Homo sapiens TPRG1 Tumor protein p63-regulated gene 1 protein

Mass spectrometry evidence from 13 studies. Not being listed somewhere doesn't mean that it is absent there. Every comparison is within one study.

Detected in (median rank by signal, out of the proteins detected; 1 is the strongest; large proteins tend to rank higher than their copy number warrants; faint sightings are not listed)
* stratum corneum: no. 980 of 3500 (1 study)
* hCMEC/D3 cells: no. 1300 of 3200 (1 study)
* urine: no. 1100 of 2300 (1 study)
* esophagus: no. 1500 of 2100 (3 studies, 1200 to 2800)
* esophageal epithelium: no. 1700 of 2500 (1 study)
* skin organoid epidermis: no. 3100 of 7100 (1 study)
* epidermis of skin equivalent: no. 2300 of 3700 (1 study)
* skin: no. 3200 of 4800 (3 studies, 1200 to 3500)
* organotypic epidermis: no. 4100 of 6700 (1 study)
* head and neck squamous cell carcinoma tumor: no. 6200 of 9200 (1 study)

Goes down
* active eosinophilic esophagitis vs controls without active disease — esophageal biopsies from people — 2.4-fold (n=15)